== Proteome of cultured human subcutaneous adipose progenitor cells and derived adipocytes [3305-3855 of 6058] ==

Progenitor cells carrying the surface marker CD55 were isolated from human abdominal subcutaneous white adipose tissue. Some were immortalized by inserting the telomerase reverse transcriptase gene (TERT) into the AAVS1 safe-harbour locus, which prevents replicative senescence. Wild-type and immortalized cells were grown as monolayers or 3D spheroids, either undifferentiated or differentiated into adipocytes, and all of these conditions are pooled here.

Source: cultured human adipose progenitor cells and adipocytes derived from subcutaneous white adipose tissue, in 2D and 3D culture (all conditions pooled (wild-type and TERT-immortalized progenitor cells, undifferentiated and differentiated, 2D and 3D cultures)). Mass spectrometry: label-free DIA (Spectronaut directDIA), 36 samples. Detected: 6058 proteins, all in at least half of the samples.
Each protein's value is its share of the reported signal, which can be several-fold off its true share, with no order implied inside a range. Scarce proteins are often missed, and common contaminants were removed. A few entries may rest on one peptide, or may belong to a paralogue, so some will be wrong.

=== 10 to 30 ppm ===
gene	protein_name
AAAS	Aladin
AAR2	Protein AAR2 homolog
ABCD1	ATP-binding cassette sub-family D member 1
ABCD2	ATP-binding cassette sub-family D member 2
ABCF2	ATP-binding cassette sub-family F member 2
ABHD16A	Phosphatidylserine lipase ABHD16A
ABI2	Abl interactor 2
ACOX3	Peroxisomal acyl-coenzyme A oxidase 3
ACTR10	Actin-related protein 10
ADAM17	Disintegrin and metalloproteinase domain-containing protein 17
ADAMTSL4	ADAMTS-like protein 4
ADARB1	Double-stranded RNA-specific editase 1
ADRM1	Proteasomal ubiquitin receptor ADRM1
ADSS2	Adenylosuccinate synthetase isozyme 2
AGO2	Protein argonaute-2
AGO3	Protein argonaute-3
AGRN	Agrin
AGTRAP	Type-1 angiotensin II receptor-associated protein
AIDA	Axin interactor, dorsalization-associated protein
AKAP1	A-kinase anchor protein 1, mitochondrial
ALG13	UDP-N-acetylglucosamine transferase subunit ALG13
ALG9	Alpha-1,2-mannosyltransferase ALG9
AMDHD2	N-acetylglucosamine-6-phosphate deacetylase
ANKFY1	Rabankyrin-5
ANKMY2	Ankyrin repeat and MYND domain-containing protein 2
ANKRD28	Serine/threonine-protein phosphatase 6 regulatory ankyrin repeat subunit A
APPL2	DCC-interacting protein 13-beta
AQR	RNA helicase aquarius
ARFGAP1	ADP-ribosylation factor GTPase-activating protein 1
ARFGEF1	Brefeldin A-inhibited guanine nucleotide-exchange protein 1
ARG2	Arginase-2, mitochondrial
ARGLU1	Arginine and glutamate-rich protein 1
ARHGEF7	Isoform of Q14155, Rho guanine nucleotide exchange factor 7
ARSD	Arylsulfatase D
ASAP1	Arf-GAP with SH3 domain, ANK repeat and PH domain-containing protein 1
ASCC3	Activating signal cointegrator 1 complex subunit 3
ASL	Argininosuccinate lyase
ATG13	Autophagy-related protein 13
ATG4B	Cysteine protease ATG4B
ATP2C1	Calcium-transporting ATPase type 2C member 1
ATP9A	Probable phospholipid-transporting ATPase IIA
ATPAF2	ATP synthase mitochondrial F1 complex assembly factor 2
ATRAID	All-trans retinoic acid-induced differentiation factor
ATRIP	ATR-interacting protein
ATXN10	Ataxin-10
ATXN2	Isoform of Q99700, LsmAD domain-containing protein
ATXN3	Ataxin-3
AVEN	Cell death regulator Aven
AZGP1	Zinc-alpha-2-glycoprotein
B3GAT3	Galactosylgalactosylxylosylprotein 3-beta-glucuronosyltransferase 3
B4GAT1	Beta-1,4-glucuronyltransferase 1
BLMH	Bleomycin hydrolase
BLOC1S2	Biogenesis of lysosome-related organelles complex 1 subunit 2
BLOC1S4	Biogenesis of lysosome-related organelles complex 1 subunit 4
BMS1	Ribosome biogenesis protein BMS1 homolog
BNIP3	BCL2/adenovirus E1B 19 kDa protein-interacting protein 3
BORCS5	BLOC-1-related complex subunit 5
BRD4	Bromodomain-containing protein 4
BROX	BRO1 domain-containing protein BROX
C5orf22	UPF0489 protein C5orf22
CA3	Carbonic anhydrase 3
CASP3	Caspase-3
CASTOR1	Cytosolic arginine sensor for mTORC1 subunit 1
CBX1	Chromobox protein homolog 1
CCDC9	Isoform of Q9Y3X0, Coiled-coil domain-containing protein 9
CCDC93	Coiled-coil domain-containing protein 93
CCNT1	Cyclin-T1
CCNY	Cyclin-Y
CD109	CD109 antigen
CDC16	Cell division cycle protein 16 homolog
CDC26	Anaphase-promoting complex subunit CDC26
CDKN2A	Cyclin-dependent kinase inhibitor 2A
CEBPZ	CCAAT/enhancer-binding protein zeta
CEPT1	Choline/ethanolaminephosphotransferase 1
CHD4	Chromodomain-helicase-DNA-binding protein 4
CHERP	Calcium homeostasis endoplasmic reticulum protein
CHKB	Choline/ethanolamine kinase
CHMP3	Charged multivesicular body protein 3
CHORDC1	Cysteine and histidine-rich domain-containing protein 1
CLASP1	CLIP-associating protein 1
CLN6	Ceroid-lipofuscinosis neuronal protein 6
CMTR1	Cap-specific mRNA (nucleoside-2'-O-)-methyltransferase 1
CNOT1	CCR4-NOT transcription complex subunit 1
COG2	Conserved oligomeric Golgi complex subunit 2
COG7	Conserved oligomeric Golgi complex subunit 7
COG8	Conserved oligomeric Golgi complex subunit 8
COL5A2	Collagen alpha-2(V) chain
COMMD4	COMM domain-containing protein 4
COMMD9	COMM domain-containing protein 9
COPG2	Coatomer subunit gamma-2
COQ3	Ubiquinone biosynthesis O-methyltransferase, mitochondrial
COX14	Cytochrome c oxidase assembly protein COX14
COX15	Heme A synthase COX15
COX8A	Cytochrome c oxidase subunit 8A, mitochondrial
CPSF7	Cleavage and polyadenylation specificity factor subunit 7
CRLF1	Cytokine receptor-like factor 1
CSK	Tyrosine-protein kinase CSK
CSRP1	Cysteine and glycine-rich protein 1
CSTF3	Cleavage stimulation factor subunit 3
CUL1	Cullin-1
CUL5	Cullin-5
CUTC	Copper homeostasis protein cutC homolog
CUX1	Protein CASP
CYSTM1	Cysteine-rich and transmembrane domain-containing protein 1
DCAF1	DDB1- and CUL4-associated factor 1
DCAF16	DDB1- and CUL4-associated factor 16
DCAF7	DDB1- and CUL4-associated factor 7
DCTN4	Dynactin subunit 4
DDX18	ATP-dependent RNA helicase DDX18
DDX27	Probable ATP-dependent RNA helicase DDX27
DDX3Y	ATP-dependent RNA helicase DDX3Y
DDX42	ATP-dependent RNA helicase DDX42
DDX47	Probable ATP-dependent RNA helicase DDX47
DDX52	Probable ATP-dependent RNA helicase DDX52
DDX56	Probable ATP-dependent RNA helicase DDX56
DGAT2	Diacylglycerol O-acyltransferase 2
DHPS	Deoxyhypusine synthase
DIP2C	Disco-interacting protein 2 homolog C
DIS3	Exosome complex exonuclease RRP44
DNAJB14	DnaJ homolog subfamily B member 14
DNAJB9	DnaJ homolog subfamily B member 9
DNAJC16	DnaJ homolog subfamily C member 16
DNAJC7	DnaJ homolog subfamily C member 7
DPH5	Diphthine methyl ester synthase
DPY19L1	Isoform of Q2PZI1, Probable C-mannosyltransferase DPY19L1
DPYD	Dihydropyrimidine dehydrogenase [NADP(+)]
DSE	Dermatan-sulfate epimerase
DTD2	D-aminoacyl-tRNA deacylase 2
DYNLT3	Dynein light chain Tctex-type 3
DYSF	Dysferlin
EBF1	Transcription factor COE1
EBNA1BP2	Probable rRNA-processing protein EBP2
ECHDC2	Enoyl-CoA hydratase domain-containing protein 2, mitochondrial
EDC3	Enhancer of mRNA-decapping protein 3
EEPD1	Endonuclease/exonuclease/phosphatase family domain-containing protein 1
EFL1	Elongation factor-like GTPase 1
EIF4E2	Eukaryotic translation initiation factor 4E type 2
ELP3	Elongator complex protein 3
EMC6	ER membrane protein complex subunit 6
EMG1	Ribosomal RNA small subunit methyltransferase NEP1
EML4	Echinoderm microtubule-associated protein-like 4
ENSG00000262304	ENSG00000262304 readthrough, FGGY_N domain-containing protein
EOGT	EGF domain-specific O-linked N-acetylglucosamine transferase
ERAL1	GTPase Era, mitochondrial
ERC1	ELKS/Rab6-interacting/CAST family member 1
ERI3	ERI1 exoribonuclease 3
EXOC6B	Exocyst complex component 6B
EXOC8	Exocyst complex component 8
EXOSC1	Exosome complex component CSL4
FAM174A	Membrane protein FAM174A
FAM210A	Protein FAM210A
FARP1	FERM, ARHGEF and pleckstrin domain-containing protein 1
FASTKD5	FAST kinase domain-containing protein 5, mitochondrial
FCGRT	IgG receptor FcRn large subunit p51
FEZ2	Fasciculation and elongation protein zeta-2
FGF2	Fibroblast growth factor 2
FHIP2A	FHF complex subunit HOOK interacting protein 2A
FNDC3A	Fibronectin type-III domain-containing protein 3A
FNTB	Protein farnesyltransferase subunit beta
FOXK1	Forkhead box protein K1
FOXO1	Forkhead box protein O1
FTO	Alpha-ketoglutarate-dependent dioxygenase FTO
FTSJ3	pre-rRNA 2'-O-ribose RNA methyltransferase FTSJ3
FUT8	Alpha-(1,6)-fucosyltransferase
FXR1	RNA-binding protein FXR1
GASK1B	Golgi-associated kinase 1B
GDAP1	Ganglioside-induced differentiation-associated protein 1
GDPGP1	GDP-D-glucose phosphorylase 1
GFPT2	Glutamine--fructose-6-phosphate aminotransferase [isomerizing] 2
GID8	Glucose-induced degradation protein 8 homolog
GIP	Gastric inhibitory polypeptide
GIPC1	PDZ domain-containing protein GIPC1
GIT1	ARF GTPase-activating protein GIT1
GMDS	GDP-mannose 4,6 dehydratase
GMPPB	Mannose-1-phosphate guanylyltransferase catalytic subunit beta
GNL1	Guanine nucleotide-binding protein-like 1
GNPAT	Dihydroxyacetone phosphate acyltransferase
GOLIM4	Golgi integral membrane protein 4
GPC4	Glypican-4
GPNMB	Transmembrane glycoprotein NMB
GPR107	Protein GPR107
GPR108	Protein GPR108
GRK5	G protein-coupled receptor kinase 5
GSDMD	Gasdermin-D
GSTZ1	Isoform of O43708, Maleylacetoacetate isomerase
GTF3C5	General transcription factor 3C polypeptide 5
GTPBP10	GTP-binding protein 10
GULP1	PTB domain-containing engulfment adapter protein 1
H3-7	Histone H3-7
HARS2	Histidine--tRNA ligase, mitochondrial
HDAC6	Protein deacetylase HDAC6
HDDC2	5'-deoxynucleotidase HDDC2
HEATR1	HEAT repeat-containing protein 1
HECTD1	E3 ubiquitin-protein ligase HECTD1
HIKESHI	Protein Hikeshi
HLCS	Biotin--protein ligase
HMGA2	High mobility group protein HMGI-C
HMGN5	High mobility group nucleosome-binding domain-containing protein 5
HS1BP3	HCLS1-binding protein 3
HSD17B8	(3R)-3-hydroxyacyl-CoA dehydrogenase
HSDL1	Inactive hydroxysteroid dehydrogenase-like protein 1
HSPA2	Heat shock-related 70 kDa protein 2
HSPE1-MOB4	HSPE1-MOB4 readthrough, 10 kDa heat shock protein, mitochondrial
HTRA3	Serine protease HTRA3
HTT	Huntingtin
IER3IP1	Immediate early response 3-interacting protein 1
IFNGR1	Interferon gamma receptor 1
IGFBP5	Insulin-like growth factor-binding protein 5
IGSF8	Immunoglobulin superfamily member 8
IK	Protein Red
IKBKB	Inhibitor of nuclear factor kappa-B kinase subunit beta
IMP4	U3 small nucleolar ribonucleoprotein protein IMP4
ING1	Inhibitor of growth protein 1
IPO11	Importin-11
IPO4	Importin-4
IPO9	Importin-9
IRF2BP1	Interferon regulatory factor 2-binding protein 1
IRF2BPL	Probable E3 ubiquitin-protein ligase IRF2BPL
IRGQ	Immunity-related GTPase family Q protein
ISY1	Pre-mRNA-splicing factor ISY1 homolog
ITGA1	Integrin alpha-1
ITGB3	Integrin beta-3
ITIH5	Isoform of Q86UX2, Inter-alpha-trypsin inhibitor heavy chain H5
ITM2B	Integral membrane protein 2B
JPT1	Jupiter microtubule associated homolog 1
KHDRBS3	KH domain-containing, RNA-binding, signal transduction-associated protein 3
KIAA2013	Uncharacterized protein KIAA2013
KLHL17	Kelch-like protein 17
KPNA1	Importin subunit alpha-5
KPNA3	Importin subunit alpha-4
KRT7	Keratin, type II cytoskeletal 7
LAGE3	EKC/KEOPS complex subunit LAGE3
LAIR1	Leukocyte-associated immunoglobulin-like receptor 1
LARP7	La-related protein 7
LCLAT1	Lysocardiolipin acyltransferase 1
LEMD3	Inner nuclear membrane protein Man1
LEO1	RNA polymerase-associated protein LEO1
LGMN	Legumain
LHPP	Phospholysine phosphohistidine inorganic pyrophosphate phosphatase
LIN7C	Protein lin-7 homolog C
LMF2	Lipase maturation factor 2
LOXL2	Lysyl oxidase homolog 2
LPAR1	Lysophosphatidic acid receptor 1
LRBA	Lipopolysaccharide-responsive and beige-like anchor protein
LRRC40	Leucine-rich repeat-containing protein 40
LRRC57	Leucine-rich repeat-containing protein 57
LSG1	Large subunit GTPase 1 homolog
LSM14A	Protein LSM14 homolog A
LSM14B	Protein LSM14 homolog B
LTV1	Protein LTV1 homolog
LUZP1	Leucine zipper protein 1
MAN1B1	Endoplasmic reticulum mannosyl-oligosaccharide 1,2-alpha-mannosidase
MAN2A1	Alpha-mannosidase 2
MANEA	Glycoprotein endo-alpha-1,2-mannosidase
MAPKAPK2	MAP kinase-activated protein kinase 2
MARCKS	Myristoylated alanine-rich C-kinase substrate
MARCKSL1	MARCKS-related protein
MCMBP	Mini-chromosome maintenance complex-binding protein
MELTF	Melanotransferrin
METTL1	tRNA (guanine-N(7)-)-methyltransferase
MFAP5	Microfibrillar-associated protein 5
MFF	Mitochondrial fission factor
MLX	Max-like protein X
MMS19	MMS19 nucleotide excision repair protein homolog
MOB2	MOB kinase activator 2
MOCOS	Molybdenum cofactor sulfurase
MOCS3	Adenylyltransferase and sulfurtransferase MOCS3
MPP1	55 kDa erythrocyte membrane protein
MPZL1	Myelin protein zero-like protein 1
MRC2	C-type mannose receptor 2
MRPL32	Large ribosomal subunit protein bL32m
MRPL34	Large ribosomal subunit protein bL34m
MRPS15	Small ribosomal subunit protein uS15m
MRPS18C	Small ribosomal subunit protein bS18m
MSI2	RNA-binding protein Musashi homolog 2
MTA2	Metastasis-associated protein MTA2
MTOR	Serine/threonine-protein kinase mTOR
MTPAP	Poly(A) RNA polymerase, mitochondrial
MTR	Isoform of Q99707, Methionine synthase
MTRR	Methionine synthase reductase
MYC	Myc proto-oncogene protein
MYCBP2	E3 ubiquitin-protein ligase MYCBP2
NAA20	N-alpha-acetyltransferase 20
NAA25	N-alpha-acetyltransferase 25, NatB auxiliary subunit
NAE1	NEDD8-activating enzyme E1 regulatory subunit
NAF1	H/ACA ribonucleoprotein complex non-core subunit NAF1
NCBP2AS2	Protein NCBP2AS2
NCK2	Cytoplasmic protein NCK2
NCKIPSD	NCK-interacting protein with SH3 domain
NCOA7	Nuclear receptor coactivator 7
NDRG2	Protein NDRG2
NDRG3	Protein NDRG3
NECAP2	Adaptin ear-binding coat-associated protein 2
NEDD4	E3 ubiquitin-protein ligase NEDD4
NFIC	Nuclear factor 1 C-type
NFKB2	Nuclear factor NF-kappa-B p100 subunit
NHERF2	Na(+)/H(+) exchange regulatory cofactor NHE-RF2
NIBAN2	Protein Niban 2
NKIRAS2	NF-kappa-B inhibitor-interacting Ras-like protein 2
NKRF	NF-kappa-B-repressing factor
NMD3	60S ribosomal export protein NMD3
NOC3L	Nucleolar complex protein 3 homolog
NOL7	U3 small nucleolar RNA-associated protein NOL7
NRM	Nurim
NSUN4	5-cytosine rRNA methyltransferase NSUN4
NUBP1	Cytosolic Fe-S cluster assembly factor NUBP1
NUDT1	Oxidized purine nucleoside triphosphate hydrolase
NUDT8	Mitochondrial coenzyme A diphosphatase NUDT8
NUP153	Nuclear pore complex protein Nup153
NUP160	Nuclear pore complex protein Nup160
NUP214	Nuclear pore complex protein Nup214
NUP37	Nucleoporin Nup37
NUP50	Nuclear pore complex protein Nup50
NUP85	Nuclear pore complex protein Nup85
NUP88	Nuclear pore complex protein Nup88
OGA	Protein O-GlcNAcase
OGT	UDP-N-acetylglucosamine--peptide N-acetylglucosaminyltransferase 110 kDa subunit
OMA1	Metalloendopeptidase OMA1, mitochondrial
OSTF1	Osteoclast-stimulating factor 1
P3H3	Prolyl 3-hydroxylase 3
P3H4	Endoplasmic reticulum protein SC65
PAF1	RNA polymerase II-associated factor 1 homolog
PARS2	Probable proline--tRNA ligase, mitochondrial
PCF11	Pre-mRNA cleavage complex 2 protein Pcf11
PDE2A	cGMP-dependent 3',5'-cyclic phosphodiesterase
PDLIM7	PDZ and LIM domain protein 7
PDPK1	3-phosphoinositide-dependent protein kinase 1
PDS5A	Sister chromatid cohesion protein PDS5 homolog A
PEX16	Peroxisomal membrane protein PEX16
PFKFB3	6-phosphofructo-2-kinase/fructose-2,6-bisphosphatase 3
PHKG2	Phosphorylase b kinase gamma catalytic chain, liver/testis isoform
PHLDB1	Pleckstrin homology-like domain family B member 1
PIGO	GPI ethanolamine phosphate transferase 3, catalytic subunit
PIK3C3	Phosphatidylinositol 3-kinase catalytic subunit type 3
PIK3R1	Phosphatidylinositol 3-kinase regulatory subunit alpha
PISD	Phosphatidylserine decarboxylase proenzyme, mitochondrial
PLA2G15	Lysosomal phospholipase A and acyltransferase
PLAC9	Placenta-specific protein 9
PLCH1	1-phosphatidylinositol 4,5-bisphosphate phosphodiesterase eta-1
PLTP	Phospholipid transfer protein
PLXNA1	Plexin-A1
PLXNA4	Plexin-A4
PLXNB2	Plexin-B2
PM20D1	N-fatty-acyl-amino acid synthase/hydrolase PM20D1
POLG	DNA polymerase subunit gamma-1
POLR1C	DNA-directed RNA polymerases I and III subunit RPAC1
POLR2A	DNA-directed RNA polymerase II subunit RPB1
POMK	Protein O-mannose kinase
POMP	Proteasome maturation protein
POTEI	POTE ankyrin domain family member I
PPAN	Suppressor of SWI4 1 homolog
PPP1R1B	Protein phosphatase 1 regulatory subunit 1B
PPP1R3D	Protein phosphatase 1 regulatory subunit 3D
PPP1R8	Nuclear inhibitor of protein phosphatase 1
PPP2R5D	Serine/threonine-protein phosphatase 2A 56 kDa regulatory subunit delta isoform
PPP3R1	Calcineurin subunit B type 1
PPP6R2	Serine/threonine-protein phosphatase 6 regulatory subunit 2
PRADC1	Protease-associated domain-containing protein 1
PRPF6	Pre-mRNA-processing factor 6
PSIP1	PC4 and SFRS1-interacting protein
PSMB10	Proteasome subunit beta type-10
PSMG4	Proteasome assembly chaperone 4
PSPC1	Paraspeckle component 1
PTCD2	Pentatricopeptide repeat-containing protein 2, mitochondrial
PTDSS2	Phosphatidylserine synthase 2
PTP4A2	Protein tyrosine phosphatase type IVA 2
PTRH1	Peptidyl-tRNA hydrolase
PUDP	Pseudouridine-5'-phosphatase
PYCR3	Pyrroline-5-carboxylate reductase 3
QRSL1	Glutamyl-tRNA(Gln) amidotransferase subunit A, mitochondrial
QTRT2	Queuine tRNA-ribosyltransferase accessory subunit 2
RAB11FIP5	Rab11 family-interacting protein 5
RAB24	Ras-related protein Rab-24
RAP2A	Ras-related protein Rap-2a
RAP2C	Ras-related protein Rap-2c
RARS2	Probable arginine--tRNA ligase, mitochondrial
RASA1	Ras GTPase-activating protein 1
RBBP5	Retinoblastoma-binding protein 5
RBBP9	Serine hydrolase RBBP9
RBFOX2	RNA binding protein fox-1 homolog 2
RBM19	Probable RNA-binding protein 19
RBM22	Pre-mRNA-splicing factor RBM22
RBM42	RNA-binding protein 42
RBPMS	RNA-binding protein with multiple splicing
RCOR1	REST corepressor 1
RDH14	Retinol dehydrogenase 14
REEP4	Receptor expression-enhancing protein 4
RETREG3	Reticulophagy regulator 3
REXO4	RNA exonuclease 4
RFTN1	Raftlin
RFTN2	Raftlin-2
RIC8A	Chaperone Ric-8A
RILP	Rab-interacting lysosomal protein
RILPL1	RILP-like protein 1
RING1	E3 ubiquitin-protein ligase RING1
RIOX1	Ribosomal oxygenase 1
RNASEH2A	Ribonuclease H2 subunit A
RNASET2	Ribonuclease T2
RNF170	E3 ubiquitin-protein ligase RNF170
RPAP3	RNA polymerase II-associated protein 3
RPF1	Ribosome production factor 1
RPP30	Ribonuclease P protein subunit p30
RPRD1A	Regulation of nuclear pre-mRNA domain-containing protein 1A
RPS19BP1	Active regulator of SIRT1
RPUSD3	Mitochondrial mRNA pseudouridine synthase RPUSD3
RRP1B	Ribosomal RNA processing protein 1 homolog B
RTL8C/RTL8A	Retrotransposon Gag-like protein 8C
SARAF	Store-operated calcium entry-associated regulatory factor
SAT2	Thialysine N-epsilon-acetyltransferase
SCAF11	Protein SCAF11
SCRN3	Secernin-3
SETMAR	Histone-lysine N-methyltransferase SETMAR
SF3B6	Splicing factor 3B subunit 6
SGTA	Small glutamine-rich tetratricopeptide repeat-containing protein alpha
SIK2	Serine/threonine-protein kinase SIK2
SKIC3	Superkiller complex protein 3
SLC15A4	Solute carrier family 15 member 4
SLC16A7	Monocarboxylate transporter 2
SLC25A42	Mitochondrial coenzyme A transporter SLC25A42
SLC25A51	Mitochondrial nicotinamide adenine dinucleotide transporter SLC25A51
SLC27A4	Long-chain fatty acid transport protein 4
SLC2A1	Solute carrier family 2, facilitated glucose transporter member 1
SLC4A7	Sodium bicarbonate cotransporter 3
SLC66A2	Solute carrier family 66 member 2
SLC9A1	Sodium/hydrogen exchanger 1
SMAP2	Stromal membrane-associated protein 2
SMARCA4	SWI/SNF-related matrix-associated actin-dependent regulator of chromatin subfamily A member 4
SMARCA5	SWI/SNF-related matrix-associated actin-dependent regulator of chromatin subfamily A member 5
SMPD4	Sphingomyelin phosphodiesterase 4
SNX4	Sorting nexin-4
SOS1	Son of sevenless homolog 1
SPTA1	Spectrin alpha chain, erythrocytic 1
SRGAP2	SLIT-ROBO Rho GTPase-activating protein 2
SRP19	Signal recognition particle 19 kDa protein
SRPK2	SRSF protein kinase 2
SRXN1	Sulfiredoxin-1
SSU72	RNA polymerase II subunit A C-terminal domain phosphatase SSU72
STAMBP	STAM-binding protein
STAT6	Signal transducer and activator of transcription 6
STK4	Serine/threonine-protein kinase 4
STRN4	Striatin-4
STX11	Syntaxin-11
STX17	Syntaxin-17
STX3	Syntaxin-3
STX6	Syntaxin-6
SUGCT	Succinyl-CoA:glutarate CoA-transferase
SUGP2	SURP and G-patch domain-containing protein 2
SUMF1	Formylglycine-generating enzyme
SV2A	Synaptic vesicle glycoprotein 2A
SYF2	Pre-mRNA-splicing factor SYF2
SYNE3	Nesprin-3
SYVN1	E3 ubiquitin-protein ligase synoviolin
TACC1	Transforming acidic coiled-coil-containing protein 1
TARDBP	TAR DNA-binding protein 43
TATDN3	Deoxyribonuclease TATDN3
TBC1D23	TBC1 domain family member 23
TBC1D24	TBC1 domain family member 24
TBC1D2B	TBC1 domain family member 2B
TBC1D4	TBC1 domain family member 4
TBC1D9B	TBC1 domain family member 9B
TBL1XR1	F-box-like/WD repeat-containing protein TBL1XR1
TBL3	Transducin beta-like protein 3
TCEAL3	Transcription elongation factor A protein-like 3
TCOF1	Treacle protein
TEFM	Transcription elongation factor, mitochondrial
TEX264	Testis-expressed protein 264
THAP12	52 kDa repressor of the inhibitor of the protein kinase
THEMIS2	Protein THEMIS2
THOC3	THO complex subunit 3
THOC6	THO complex subunit 6
THOC7	THO complex subunit 7
THUMPD1	THUMP domain-containing protein 1
TIA1	Cytotoxic granule associated RNA binding protein TIA1
TIMM17A	Mitochondrial import inner membrane translocase subunit Tim17-A
TIMP2	Metalloproteinase inhibitor 2
TMED3	Transmembrane emp24 domain-containing protein 3
TMED8	Protein TMED8
TMEM165	Putative divalent cation/proton antiporter TMEM165
TMEM201	Transmembrane protein 201
TMEM53	Transmembrane protein 53
TMEM70	Transmembrane protein 70, mitochondrial
TMEM97	Sigma intracellular receptor 2
TMOD2	Tropomodulin-2
TMOD3	Tropomodulin-3
TNFAIP8	Tumor necrosis factor alpha-induced protein 8
TNPO2	Transportin-2
TOMM40L	Mitochondrial import receptor subunit TOM40B
TOR1B	Torsin-1B
TP53RK	EKC/KEOPS complex subunit TP53RK
TPBG	Trophoblast glycoprotein
TRADD	Tumor necrosis factor receptor type 1-associated DEATH domain protein
TRAPPC12	Trafficking protein particle complex subunit 12
TRAPPC2/TRAPPC2B	Trafficking protein particle complex subunit 2
TRAPPC5	Trafficking protein particle complex subunit 5
TRAPPC8	Trafficking protein particle complex subunit 8
TREX1	Three-prime repair exonuclease 1
TRIM4	E3 ubiquitin-protein ligase TRIM4
TRIM56	E3 ubiquitin-protein ligase TRIM56
TRIP6	Thyroid receptor-interacting protein 6
TSPAN3	Tetraspanin-3
TSPYL1	Testis-specific Y-encoded-like protein 1
TTPAL	Alpha-tocopherol transfer protein-like
TUT7	Terminal uridylyltransferase 7
TXNDC9	Thioredoxin domain-containing protein 9
UBA7	Ubiquitin-like modifier-activating enzyme 7
UBASH3B	Ubiquitin-associated and SH3 domain-containing protein B
UBE2B	Ubiquitin-conjugating enzyme E2 B
UBE2G1	Ubiquitin-conjugating enzyme E2 G1
UBE3A	Ubiquitin-protein ligase E3A
UBE3C	Ubiquitin-protein ligase E3C
UQCC3	Ubiquinol-cytochrome-c reductase complex assembly factor 3
UQCC6	Ubiquinol-cytochrome c reductase complex assembly factor 6
USE1	Vesicle transport protein USE1
USP3	Ubiquitin carboxyl-terminal hydrolase 3
USP8	Ubiquitin carboxyl-terminal hydrolase 8
UTP18	U3 small nucleolar RNA-associated protein 18 homolog
UTP23	rRNA-processing protein UTP23 homolog
UTP4	U3 small nucleolar RNA-associated protein 4 homolog
UVRAG	UV radiation resistance-associated gene protein
UXS1	UDP-glucuronic acid decarboxylase 1
VAMP7	Vesicle-associated membrane protein 7
VARS2	Valine--tRNA ligase, mitochondrial
VCAN	Versican core protein
VCPIP1	Deubiquitinating protein VCPIP1
VIPAS39	Spermatogenesis-defective protein 39 homolog
VPS26B	Vacuolar protein sorting-associated protein 26B
VPS37A	Vacuolar protein sorting-associated protein 37A
VSIR	V-type immunoglobulin domain-containing suppressor of T-cell activation
WASL	Actin nucleation-promoting factor WASL
WDR12	Ribosome biogenesis protein WDR12
WDR26	Isoform of Q9H7D7, WD repeat-containing protein 26
WDR36	WD repeat-containing protein 36
WDR43	WD repeat-containing protein 43
WDR45B	WD repeat domain phosphoinositide-interacting protein 3
WDR75	WD repeat-containing protein 75
WDR91	WD repeat-containing protein 91
WIPF2	WAS/WASL-interacting protein family member 2
WNK1	Serine/threonine-protein kinase WNK1
XPC	DNA repair protein complementing XP-C cells
YES1	Tyrosine-protein kinase Yes
YIF1A	Protein YIF1A
YIPF6	Protein YIPF6
YLPM1	YLP motif-containing protein 1
YTHDC1	Isoform of Q96MU7, YTH domain-containing protein
ZBED3	Zinc finger BED domain-containing protein 3
ZBTB7B	Zinc finger and BTB domain-containing protein 7B
ZC3H7A	Zinc finger CCCH domain-containing protein 7A
ZMAT2	Zinc finger matrin-type protein 2
ZNF318	Zinc finger protein 318
ZNF326	DBIRD complex subunit ZNF326
ZNF622	Cytoplasmic 60S subunit biogenesis factor ZNF622